# PDCD5 – Programmed cell death 5 in Felis catus [A0ABI7W7V1]

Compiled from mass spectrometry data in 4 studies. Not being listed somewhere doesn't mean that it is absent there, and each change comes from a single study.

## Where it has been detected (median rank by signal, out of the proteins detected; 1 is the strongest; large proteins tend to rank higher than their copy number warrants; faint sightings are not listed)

• oocytes; no. 280 of 3200 (1 study)
• skeletal muscle; no. 700 of 2100 (1 study)
• brain; no. 630 of 1300 (1 study)
• renal medulla; no. 1200 of 2400 (1 study)